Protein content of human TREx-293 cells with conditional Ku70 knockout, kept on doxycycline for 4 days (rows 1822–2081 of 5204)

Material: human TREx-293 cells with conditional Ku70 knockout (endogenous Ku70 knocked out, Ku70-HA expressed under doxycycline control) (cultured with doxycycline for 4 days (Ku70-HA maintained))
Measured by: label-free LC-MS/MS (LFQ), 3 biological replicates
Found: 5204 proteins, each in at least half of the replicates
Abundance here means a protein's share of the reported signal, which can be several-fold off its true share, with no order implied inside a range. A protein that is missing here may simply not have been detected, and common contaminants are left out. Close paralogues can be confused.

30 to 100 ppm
symbol	description
AATF	Protein AATF
ABCC4	ATP-binding cassette sub-family C member 4
ABHD10	Palmitoyl-protein thioesterase ABHD10, mitochondrial
ACO1	Cytoplasmic aconitate hydratase
ACOX1	Peroxisomal acyl-coenzyme A oxidase 1
ADPGK	ADP-dependent glucokinase
AGFG1	Arf-GAP domain and FG repeat-containing protein 1
AKT2	RAC-beta serine/threonine-protein kinase
ALDH16A1	Aldehyde dehydrogenase family 16 member A1
ALDH5A1	Succinate-semialdehyde dehydrogenase, mitochondrial
ANAPC7	Anaphase-promoting complex subunit 7
ANKFY1	Rabankyrin-5
ANKLE2	Ankyrin repeat and LEM domain-containing protein 2
ANXA1	Annexin A1
AP1S2	AP-1 complex subunit sigma-2
AP2A2	AP-2 complex subunit alpha-2
APAF1	Apoptotic protease-activating factor 1
ARF5	ADP-ribosylation factor 5
ARHGAP17	Rho GTPase-activating protein 17
ARHGEF1	Rho guanine nucleotide exchange factor 1
ARPC5L	Actin-related protein 2/3 complex subunit 5-like protein
ASAH1	Acid ceramidase
ASCC3	Activating signal cointegrator 1 complex subunit 3
ASS1	Argininosuccinate synthase
ATP13A1	Endoplasmic reticulum transmembrane helix translocase
ATP5MJ	ATP synthase F(0) complex subunit j, mitochondrial
ATXN2	Ataxin-2
AURKB	Aurora kinase B
BACC1	BPTF-associated chromatin complex component 1
BAG3	BAG family molecular chaperone regulator 3
BAX	Apoptosis regulator BAX
BLM	RecQ-like DNA helicase BLM
BLVRB	Flavin reductase (NADPH)
BPTF	Nucleosome-remodeling factor subunit BPTF
BRD3	Bromodomain-containing protein 3
BTAF1	TATA-binding protein-associated factor 172
CA2	Carbonic anhydrase 2
CAP2	Adenylyl cyclase-associated protein 2
CAV1	Caveolin-1
CBS	Cystathionine beta-synthase
CC2D1A	Coiled-coil and C2 domain-containing protein 1A
CD2BP2	CD2 antigen cytoplasmic tail-binding protein 2
CDC40	Pre-mRNA-processing factor 17
CEP170	Centrosomal protein of 170 kDa
CHAMP1	Chromosome alignment-maintaining phosphoprotein 1
CHD1	Chromodomain-helicase-DNA-binding protein 1
CHD1L	Chromodomain-helicase-DNA-binding protein 1-like
CHLSN	Protein cholesin
CHMP4A	Charged multivesicular body protein 4a
CHMP4B	Charged multivesicular body protein 4b
CHMP5	Charged multivesicular body protein 5
CKS1B	Cyclin-dependent kinases regulatory subunit 1
CNOT9	CCR4-NOT transcription complex subunit 9
COA3	Cytochrome c oxidase assembly factor 3 homolog, mitochondrial
COA6	Cytochrome c oxidase assembly factor 6 homolog
COPS7A	COP9 signalosome complex subunit 7a
CORO1B	Coronin-1B
COX6B1	Cytochrome c oxidase subunit 6B1
CPSF2	Cleavage and polyadenylation specificity factor subunit 2
CRYZ	Quinone oxidoreductase
CTBP2	C-terminal-binding protein 2
CWC15	Spliceosome-associated protein CWC15 homolog
CWC27	Spliceosome-associated protein CWC27 homolog
DAD1	Dolichyl-diphosphooligosaccharide--protein glycosyltransferase subunit DAD1
DAP3	Small ribosomal subunit protein mS29
DCP1A	mRNA-decapping enzyme 1A
DCTN4	Dynactin subunit 4
DEGS1	Sphingolipid delta(4)-desaturase DES1
DHCR24	Delta(24)-sterol reductase
DHPS	Deoxyhypusine synthase
DNAJA3	DnaJ homolog subfamily A member 3, mitochondrial
DNAJC9	DnaJ homolog subfamily C member 9
DOCK7	Dedicator of cytokinesis protein 7
DRG2	Developmentally-regulated GTP-binding protein 2
DSG2	Desmoglein-2
DST	Dystonin
DUSP3	Dual specificity protein phosphatase 3
DYNLT1	Dynein light chain Tctex-type 1
EBP	3-beta-hydroxysteroid-Delta(8),Delta(7)-isomerase
ECHDC1	Ethylmalonyl-CoA decarboxylase
ECI1	Enoyl-CoA delta isomerase 1, mitochondrial
EFL1	Elongation factor-like GTPase 1
EHD1	EH domain-containing protein 1
EIF2B5	Translation initiation factor eIF2B subunit epsilon
ELMOD2	ELMO domain-containing protein 2
ELOC	Elongin-C
ELP3	Elongator complex protein 3
EMC2	ER membrane protein complex subunit 2
EMC7	Endoplasmic reticulum membrane protein complex subunit 7
ENO2	Gamma-enolase
EPS15	Epidermal growth factor receptor substrate 15
ESRP2	Epithelial splicing regulatory protein 2
EXOC7	Exocyst complex component 7
EXOSC4	Exosome complex component RRP41
EXOSC6	Exosome complex component MTR3
EXOSC7	Exosome complex component RRP42
FAM120A	Constitutive coactivator of PPAR-gamma-like protein 1
FAM50A	Protein FAM50A
FKBP8	Peptidyl-prolyl cis-trans isomerase FKBP8
GAR1	H/ACA ribonucleoprotein complex subunit 1
GINS2	DNA replication complex GINS protein PSF2
GINS3	DNA replication complex GINS protein PSF3
GINS4	DNA replication complex GINS protein SLD5
GNAI2	Guanine nucleotide-binding protein G(i) subunit alpha-2
GNL3L	Guanine nucleotide-binding protein-like 3-like protein
GNS	N-acetylglucosamine-6-sulfatase
GOPC	Golgi-associated PDZ and coiled-coil motif-containing protein
GTF3C1	General transcription factor 3C polypeptide 1
GTF3C5	General transcription factor 3C polypeptide 5
HAUS5	HAUS augmin-like complex subunit 5
HDDC2	5'-deoxynucleotidase HDDC2
HGS	Hepatocyte growth factor-regulated tyrosine kinase substrate
HNRNPH2	Heterogeneous nuclear ribonucleoprotein H2
INTS13	Integrator complex subunit 13
INTS7	Integrator complex subunit 7
IRF2BP1	Interferon regulatory factor 2-binding protein 1
ITPA	Inosine triphosphate pyrophosphatase
JPT1	Jupiter microtubule associated homolog 1
KDM5A	Lysine-specific demethylase 5A
KIF18B	Kinesin-like protein KIF18B
KIF1A	Kinesin-like protein KIF1A
KPNA4	Importin subunit alpha-3
LANCL1	Glutathione S-transferase LANCL1
LARP7	La-related protein 7
LASP1	LIM and SH3 domain protein 1
LIN7C	Protein lin-7 homolog C
LLGL1	Lethal(2) giant larvae protein homolog 1
LSM4	U6 snRNA-associated Sm-like protein LSm4
LUC7L2	Putative RNA-binding protein Luc7-like 2
MAD2L1	Mitotic spindle assembly checkpoint protein MAD2A
MAGED2	Melanoma-associated antigen D2
MAK16	Protein MAK16 homolog
MAP2K2	Dual specificity mitogen-activated protein kinase kinase 2
MAPRE2	Microtubule-associated protein RP/EB family member 2
MAZ	Myc-associated zinc finger protein
METAP1	Methionine aminopeptidase 1
METTL3	N(6)-adenosine-methyltransferase catalytic subunit METTL3
MFAP1	Microfibrillar-associated protein 1
MON2	Protein MON2 homolog
MORF4L1	Mortality factor 4-like protein 1
MOV10	Helicase MOV-10
MPC2	Mitochondrial pyruvate carrier 2
MPRIP	Myosin phosphatase Rho-interacting protein
MPST	3-mercaptopyruvate sulfurtransferase
MRPL1	Large ribosomal subunit protein uL1m
MRPL9	Large ribosomal subunit protein bL9m
MRPS2	Small ribosomal subunit protein uS2m
MRPS23	Small ribosomal subunit protein mS23
MRPS34	Small ribosomal subunit protein mS34
MRPS35	Small ribosomal subunit protein mS35
MRPS9	Small ribosomal subunit protein uS9m
MTOR	Serine/threonine-protein kinase mTOR
MYDGF	Myeloid-derived growth factor
MYL6	Myosin light polypeptide 6
NDC1	Nucleoporin NDC1
NDUFA12	NADH dehydrogenase [ubiquinone] 1 alpha subcomplex subunit 12
NDUFA3	NADH dehydrogenase [ubiquinone] 1 alpha subcomplex subunit 3
NDUFA4	Cytochrome c oxidase subunit NDUFA4
NDUFA5	NADH dehydrogenase [ubiquinone] 1 alpha subcomplex subunit 5
NDUFB9	NADH dehydrogenase [ubiquinone] 1 beta subcomplex subunit 9
NDUFS7	NADH dehydrogenase [ubiquinone] iron-sulfur protein 7, mitochondrial
NDUFV2	NADH dehydrogenase [ubiquinone] flavoprotein 2, mitochondrial
NELFB	Negative elongation factor B
NELFE	Negative elongation factor E
NHP2	H/ACA ribonucleoprotein complex subunit 2
NME3	Nucleoside diphosphate kinase 3
NOC2L	Nucleolar complex protein 2 homolog
NOP16	Nucleolar protein 16
NRAS	GTPase NRas
NSA2	Ribosome biogenesis protein NSA2 homolog
NTMT1	N-terminal Xaa-Pro-Lys N-methyltransferase 1
NUBP1	Cytosolic Fe-S cluster assembly factor NUBP1
NUP35	Nucleoporin NUP35
PBK	Lymphokine-activated killer T-cell-originated protein kinase
PBRM1	Protein polybromo-1
PCID2	PCI domain-containing protein 2
PDCD4	Programmed cell death protein 4
PDXK	Pyridoxal kinase
PELO	Protein pelota homolog
PITPNA	Phosphatidylinositol transfer protein alpha isoform
PLCG1	1-phosphatidylinositol 4,5-bisphosphate phosphodiesterase gamma-1
PLIN3	Perilipin-3
PLS1	Plastin-1
PNMA2	Paraneoplastic antigen Ma2
PNO1	RNA-binding protein PNO1
POGZ	Pogo transposable element with ZNF domain
POLD1	DNA polymerase delta catalytic subunit
POLR3B	DNA-directed RNA polymerase III subunit RPC2
POR	NADPH--cytochrome P450 reductase
PPA2	Inorganic pyrophosphatase 2, mitochondrial
PPID	Peptidyl-prolyl cis-trans isomerase D
PPIH	Peptidyl-prolyl cis-trans isomerase H
PPP1R10	Serine/threonine-protein phosphatase 1 regulatory subunit 10
PPP1R8	Nuclear inhibitor of protein phosphatase 1
PPP3CA	Protein phosphatase 3 catalytic subunit alpha
PPP6R3	Serine/threonine-protein phosphatase 6 regulatory subunit 3
PRIM1	DNA primase small subunit
PRIM2	DNA primase large subunit
PRKAA1	5'-AMP-activated protein kinase catalytic subunit alpha-1
PRKAG1	5'-AMP-activated protein kinase subunit gamma-1
PRMT3	Protein arginine N-methyltransferase 3
RBM22	Pre-mRNA-splicing factor RBM22
RBX1	E3 ubiquitin-protein ligase RBX1
RHEB	GTP-binding protein Rheb
RIOK1	Serine/threonine-protein kinase RIO1
RNASEH2C	Ribonuclease H2 subunit C
RNF2	E3 ubiquitin-protein ligase RING2
RPF2	Ribosome production factor 2 homolog
RPRD2	Regulation of nuclear pre-mRNA domain-containing protein 2
RPS27L	Ribosomal protein eS27-like
RRP9	U3 small nucleolar RNA-interacting protein 2
SCML2	Sex comb on midleg-like protein 2
SCO1	Protein SCO1 homolog, mitochondrial
SETD3	Actin-histidine N-methyltransferase
SF3B4	Splicing factor 3B subunit 4
SH3GLB2	Endophilin-B2
SKIC3	Superkiller complex protein 3
SLC25A4	ADP/ATP translocase 1
SMAP	Small acidic protein
SMPD4	Sphingomyelin phosphodiesterase 4
SNX27	Sorting nexin-27
SQSTM1	Sequestosome-1
STRN3	Striatin-3
STX12	Syntaxin-12
SUCLG1	Succinate--CoA ligase [ADP/GDP-forming] subunit alpha, mitochondrial
SUMO1	Small ubiquitin-related modifier 1
SUPV3L1	ATP-dependent RNA helicase SUPV3L1, mitochondrial
SYPL1	Synaptophysin-like protein 1
TACO1	Translational activator of cytochrome c oxidase 1
TBC1D4	TBC1 domain family member 4
TERF2IP	Telomeric repeat-binding factor 2-interacting protein 1
TMED5	Transmembrane emp24 domain-containing protein 5
TMEM109	Voltage-gated monoatomic cation channel TMEM109
TOR1AIP1	Torsin-1A-interacting protein 1
TP53BP1	TP53-binding protein 1
TRAPPC10	Trafficking protein particle complex subunit 10
TRRAP	Transformation/transcription domain-associated protein
TUBGCP3	Gamma-tubulin complex component 3
TXNDC12	Thioredoxin domain-containing protein 12
TXNDC9	Thioredoxin domain-containing protein 9
UBE2E2	Ubiquitin-conjugating enzyme E2 E2
UBE2V1	Ubiquitin-conjugating enzyme E2 variant 1
UBFD1	Ubiquitin domain-containing protein UBFD1
UBLCP1	Ubiquitin-like domain-containing CTD phosphatase 1
UBR5	E3 ubiquitin-protein ligase UBR5
USP15	Ubiquitin carboxyl-terminal hydrolase 15
UTP18	U3 small nucleolar RNA-associated protein 18 homolog
VPS29	Vacuolar protein sorting-associated protein 29
VPS45	Vacuolar protein sorting-associated protein 45
VPS4A	Vacuolar protein sorting-associated protein 4A
WDR26	WD repeat-containing protein 26
WDR44	WD repeat-containing protein 44
WDR46	WD repeat-containing protein 46
WDR6	tRNA (34-2'-O)-methyltransferase regulator WDR6
WDR82	WD repeat-containing protein 82
WIZ	Protein Wiz
YTHDC2	3'-5' RNA helicase YTHDC2
ZC3H14	Zinc finger CCCH domain-containing protein 14
ZFYVE16	Zinc finger FYVE domain-containing protein 16
ZNF143	Zinc finger protein 143